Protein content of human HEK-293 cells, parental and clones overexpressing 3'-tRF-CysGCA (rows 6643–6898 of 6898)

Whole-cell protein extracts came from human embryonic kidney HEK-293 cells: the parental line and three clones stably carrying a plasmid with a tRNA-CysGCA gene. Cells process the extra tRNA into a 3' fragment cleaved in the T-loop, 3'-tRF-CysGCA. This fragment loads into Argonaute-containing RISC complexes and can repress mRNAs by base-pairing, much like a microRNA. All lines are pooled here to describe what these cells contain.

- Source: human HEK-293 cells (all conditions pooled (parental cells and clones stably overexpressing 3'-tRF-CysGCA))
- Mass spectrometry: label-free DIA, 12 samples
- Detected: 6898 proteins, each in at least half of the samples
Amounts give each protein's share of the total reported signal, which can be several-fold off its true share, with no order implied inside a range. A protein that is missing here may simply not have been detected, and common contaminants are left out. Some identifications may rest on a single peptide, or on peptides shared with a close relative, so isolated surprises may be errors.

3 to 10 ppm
Symbol	Description
ABHD6	Monoacylglycerol lipase ABHD6
ADARB1	Double-stranded RNA-specific editase 1
ADPRM	Manganese-dependent ADP-ribose/CDP-alcohol diphosphatase
AGFG2	Arf-GAP domain and FG repeat-containing protein 2
AHR	Aryl hydrocarbon receptor
ALG14	UDP-N-acetylglucosamine transferase subunit ALG14
AMBRA1	Activating molecule in BECN1-regulated autophagy protein 1
ARID4A	AT-rich interactive domain-containing protein 4A
ATF6	Cyclic AMP-dependent transcription factor ATF-6 alpha
ATF6B	Cyclic AMP-dependent transcription factor ATF-6 beta
BCL11B/BCL11A	B-cell lymphoma/leukemia 11B
C11orf96	Uncharacterized protein C11orf96
C1GALT1	Glycoprotein-N-acetylgalactosamine 3-beta-galactosyltransferase 1
C1GALT1C1	C1GALT1-specific chaperone 1
CAMKMT	Calmodulin-lysine N-methyltransferase
CAV2	Caveolin-2
CCDC138	Coiled-coil domain-containing protein 138
CCDC14	Coiled-coil domain-containing protein 14
CCDC186	Coiled-coil domain-containing protein 186
CCM2	Cerebral cavernous malformations 2 protein
CD58	Lymphocyte function-associated antigen 3
CEP135	Centrosomal protein of 135 kDa
CHDH	Choline dehydrogenase, mitochondrial
CNEP1R1	Nuclear envelope phosphatase-regulatory subunit 1
CNST	Consortin
COCH	Cochlin
CRCP	DNA-directed RNA polymerase III subunit RPC9
DGAT1	Diacylglycerol O-acyltransferase 1
DNAJC16	DnaJ homolog subfamily C member 16
DPF1	Zinc finger protein neuro-d4
DYNC2LI1	Cytoplasmic dynein 2 light intermediate chain 1
EPHA4/EPHA3/EPHA5	Ephrin type-A receptor 4
ERCC6	DNA excision repair protein ERCC-6
ETFRF1	Electron transfer flavoprotein regulatory factor 1
FANCG	Fanconi anemia group G protein
FARP2	FERM, ARHGEF and pleckstrin domain-containing protein 2
GALNT6	Polypeptide N-acetylgalactosaminyltransferase 6
GDPGP1	GDP-D-glucose phosphorylase 1
GPAM	Glycerol-3-phosphate acyltransferase 1, mitochondrial
GPR107	Protein GPR107
HACE1	E3 ubiquitin-protein ligase HACE1
HECA	Headcase protein homolog
HYAL2	Hyaluronidase-2
IFRD1	Interferon-related developmental regulator 1
INPP5A	Inositol polyphosphate-5-phosphatase A
IRS2	Insulin receptor substrate 2
ITPKA	Inositol-trisphosphate 3-kinase A
ITPKC/ITPKB	Inositol-trisphosphate 3-kinase C
KANSL2	KAT8 regulatory NSL complex subunit 2
KDM5B	Lysine-specific demethylase 5B
MAFK/MAFG	Transcription factor MafK
MANBAL	Protein MANBAL
MKNK1	MAP kinase-interacting serine/threonine-protein kinase 1
MSANTD7	Myb/SANT-like DNA-binding domain-containing protein 7
MTERF2	Transcription termination factor 2, mitochondrial
MTFMT	Methionyl-tRNA formyltransferase, mitochondrial
MTIF3	Translation initiation factor IF-3, mitochondrial
N4BP2	NEDD4-binding protein 2
NFAT5	Nuclear factor of activated T-cells 5
NFIC	Nuclear factor 1 C-type
NWD1	NACHT domain- and WD repeat-containing protein 1
OTUD5	OTU domain-containing protein 5
PCDH7	Protocadherin-7
PCDHGB5	Protocadherin gamma-B5
PEAK1	Inactive tyrosine-protein kinase PEAK1
PHKA2/PHKA1	Phosphorylase b kinase regulatory subunit alpha, liver isoform
PHLPP1	PH domain leucine-rich repeat-containing protein phosphatase 1
PJA1	E3 ubiquitin-protein ligase Praja-1
PMF1	Polyamine-modulated factor 1
PRR3	Proline-rich protein 3
PRR36	Proline-rich protein 36
PYROXD1	Pyridine nucleotide-disulfide oxidoreductase domain-containing protein 1
RABEPK	Rab9 effector protein with kelch motifs
RBM4B	RNA-binding protein 4B
RCCD1	RCC1 domain-containing protein 1
REEP6	Receptor expression-enhancing protein 6
RIGI	Antiviral innate immune response receptor RIG-I
RNF149	E3 ubiquitin-protein ligase RNF149
RNPC3	RNA-binding region-containing protein 3
ROBO1	Roundabout homolog 1
SAYSD1	SAYSvFN domain-containing protein 1
SCYL3	Protein-associating with the carboxyl-terminal domain of ezrin
SEPTIN5	Septin-5
SH3BGR	SH3 domain-binding glutamic acid-rich protein
SIPA1L3	Signal-induced proliferation-associated 1-like protein 3
SLC25A35	Solute carrier family 25 member 35
SLC30A6	Zinc transporter 6
SLC41A3	Solute carrier family 41 member 3
SLC9A1	Sodium/hydrogen exchanger 1
SMIM26	Small integral membrane protein 26
SOX5/SOX6	Transcription factor SOX-5
STING1	Stimulator of interferon genes protein
SUMO3	Small ubiquitin-related modifier 3
SYP	Synaptophysin
TADA1	Transcriptional adapter 1
TBC1D17	TBC1 domain family member 17
TEX2	Testis-expressed protein 2
TMEM39B	Transmembrane protein 39B
TPRN	Taperin
TRIM3	Tripartite motif-containing protein 3
TRMT2B	tRNA (uracil-5-)-methyltransferase homolog B
TTC9	Tetratricopeptide repeat protein 9A
TUT7	Terminal uridylyltransferase 7
ZBTB14	Zinc finger and BTB domain-containing protein 14
ZDHHC3	Palmitoyltransferase ZDHHC3
ZDHHC6	Palmitoyltransferase ZDHHC6
ZFP64	Zinc finger protein 64
ZNF608	Zinc finger protein 608
ZNF740	Zinc finger protein 740

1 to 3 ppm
Gene	Description
ABCD1	ATP-binding cassette sub-family D member 1
ADAT2	tRNA-specific adenosine deaminase 2
ADNP2	Activity-dependent neuroprotector homeobox protein 2
ANAPC11	Anaphase-promoting complex subunit 11
ANKRD46	Ankyrin repeat domain-containing protein 46
ATF2	Cyclic AMP-dependent transcription factor ATF-2
ATP7B	Copper-transporting ATPase 2
ATR	Serine/threonine-protein kinase ATR
BCL2	Apoptosis regulator Bcl-2
C2orf76	UPF0538 protein C2orf76
C6orf89	Bombesin receptor-activated protein C6orf89
CA5B	Carbonic anhydrase 5B, mitochondrial
CAMKK1	Calcium/calmodulin-dependent protein kinase kinase 1
CCDC32	Coiled-coil domain-containing protein 32
CCNL2	Cyclin-L2
CEP85L	Centrosomal protein of 85 kDa-like
CFAP97	Cilia- and flagella-associated protein 97
CRADD	Death domain-containing protein CRADD
CROCC	Rootletin
DCAF15	DDB1- and CUL4-associated factor 15
DIS3L	DIS3-like exonuclease 1
DUSP11	RNA/RNP complex-1-interacting phosphatase
EFCAB14	EF-hand calcium-binding domain-containing protein 14
EFNB2	Ephrin-B2
EME1	Structure-specific endonuclease subunit EME1
ERICH1	Glutamate-rich protein 1
ETV3	ETS translocation variant 3
FAM110B	Protein FAM110B
FAM114A1	Protein NOXP20
FAM117B	Protein FAM117B
FAM219A	Protein FAM219A
FAM221A	Protein FAM221A
FBXO45	F-box/SPRY domain-containing protein 1
FHIP1B	FHF complex subunit HOOK-interacting protein 1B
FHIP2B	FHF complex subunit HOOK-interacting protein 2B
FOXO1	Forkhead box protein O1
FPGS	Folylpolyglutamate synthase, mitochondrial
FRMD8P1/FRMD8	Putative FERM domain-containing protein FRMD8P1
GGT7	Glutathione hydrolase 7
GKAP1	G kinase-anchoring protein 1
GLCCI1	Glucocorticoid-induced transcript 1 protein
GMEB2	Glucocorticoid modulatory element-binding protein 2
GRPEL2	GrpE protein homolog 2, mitochondrial
GSTM2	Glutathione S-transferase Mu 2
HOXD4	Homeobox protein Hox-D4
ID4	DNA-binding protein inhibitor ID-4
IFI27L2	Interferon alpha-inducible protein 27-like protein 2
IFNGR1	Interferon gamma receptor 1
IFT172	Intraflagellar transport protein 172 homolog
IFT46	Intraflagellar transport protein 46 homolog
ISCA1	Iron-sulfur cluster assembly 1 homolog, mitochondrial
ITFG2	KICSTOR complex protein ITFG2
JAM2	Junctional adhesion molecule B
JMJD1C	Probable JmjC domain-containing histone demethylation protein 2C
KBTBD6/KBTBD7	Kelch repeat and BTB domain-containing protein 6
KCTD5	BTB/POZ domain-containing protein KCTD5
KIRREL1	Kin of IRRE-like protein 1
KLRG2	Killer cell lectin-like receptor subfamily G member 2
LAMA5	Laminin subunit alpha-5
LIN54	Protein lin-54 homolog
LRP10	Low-density lipoprotein receptor-related protein 10
LRRC8D	Volume-regulated anion channel subunit LRRC8D
MED11	Mediator of RNA polymerase II transcription subunit 11
MINDY1	Ubiquitin carboxyl-terminal hydrolase MINDY-1
MLLT3	Protein AF-9
MLX	Max-like protein X
MT1M/MT2A/MT1X/…	Metallothionein-1M
MYO10	Unconventional myosin-X
NAB1	NGFI-A-binding protein 1
NEIL2	Endonuclease 8-like 2
NHERF2	Na(+)/H(+) exchange regulatory cofactor NHE-RF2
NIPA2	Magnesium transporter NIPA2
NOL12	Nucleolar protein 12
NOM1	Nucleolar MIF4G domain-containing protein 1
NSD1	Histone-lysine N-methyltransferase, H3 lysine-36 specific
PANX1	Pannexin-1
PAPOLG	Poly(A) polymerase gamma
PEX26	Peroxisome assembly protein 26
PHF12	PHD finger protein 12
PIBF1	Progesterone-induced-blocking factor 1
PIK3CA	Phosphatidylinositol 4,5-bisphosphate 3-kinase catalytic subunit alpha isoform
PLBD1	Phospholipase B-like 1
PODXL2	Podocalyxin-like protein 2
PRMT9	Protein arginine N-methyltransferase 9
PSD3	PH and SEC7 domain-containing protein 3
PTRH1	Peptidyl-tRNA hydrolase
RASSF7	Ras association domain-containing protein 7
RBP7	Retinoid-binding protein 7
RELL1	RELT-like protein 1
RFXAP	Regulatory factor X-associated protein
RINL	Ras and Rab interactor-like protein
SAPCD2	Suppressor APC domain-containing protein 2
SCAI	Protein SCAI
SCAP	Sterol regulatory element-binding protein cleavage-activating protein
SDC1	Syndecan-1
SERPINB2	Plasminogen activator inhibitor 2
SH3D19	SH3 domain-containing protein 19
SHC2/SHC1	SHC-transforming protein 2
SIKE1	Suppressor of IKBKE 1
SIX5	Homeobox protein SIX5
SLC25A29	Mitochondrial basic amino acids transporter
SLC25A33	Solute carrier family 25 member 33
SLC2A8	Solute carrier family 2, facilitated glucose transporter member 8
SLC39A9	Zinc transporter ZIP9
SLC9A7	Sodium/hydrogen exchanger 7
SMOC1	SPARC-related modular calcium-binding protein 1
SMURF2	E3 ubiquitin-protein ligase SMURF2
SNX25	Sorting nexin-25
SSBP2	Single-stranded DNA-binding protein 2
SULF2	Extracellular sulfatase Sulf-2
TFAP4	Transcription factor AP-4
TGFBR1	TGF-beta receptor type-1
TMEM260	Protein O-mannosyl-transferase TMEM260
TP53I11	Tumor protein p53-inducible protein 11
TRAF3IP1	TRAF3-interacting protein 1
TRIM44	Tripartite motif-containing protein 44
TROAP	Tastin
TSPAN14	Tetraspanin-14
TTC12	Tetratricopeptide repeat protein 12
USP46	Ubiquitin carboxyl-terminal hydrolase 46
VCPKMT	Protein N-lysine methyltransferase METTL21D
VPS13B	Intermembrane lipid transfer protein VPS13B
ZDBF2	DBF4-type zinc finger-containing protein 2
ZFP2	Zinc finger protein ZFP2
ZFYVE9	Zinc finger FYVE domain-containing protein 9
ZKSCAN4	Zinc finger protein with KRAB and SCAN domains 4
ZMYM1	Zinc finger MYM-type protein 1
ZNF221/ZNF224	Zinc finger protein 221
ZNF414	Zinc finger protein 414
ZNF441/ZFP28/ZNF266/…	Zinc finger protein 441
ZNF691	Zinc finger protein 691
ZNF773	Zinc finger protein 773

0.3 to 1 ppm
Gene	Name
ADAMTS1	A disintegrin and metalloproteinase with thrombospondin motifs 1
CDT1	DNA replication factor Cdt1
CLDN7	Claudin-7
DOLPP1	Dolichyldiphosphatase 1
ELOVL6	Very long chain fatty acid elongase 6
EVI5L	EVI5-like protein
FEM1B	Protein fem-1 homolog B
PCSK6	Proprotein convertase subtilisin/kexin type 6
POLR3GL	DNA-directed RNA polymerase III subunit RPC7-like
PXDN	Peroxidasin homolog
SYNE3	Nesprin-3
TLCD2	TLC domain-containing protein 2
TRIM38	E3 ubiquitin-protein ligase TRIM38
ZBTB47/ZNF652	Zinc finger and BTB domain-containing protein 47
ZNF681/ZNF506/ZNF431/…	Zinc finger protein 681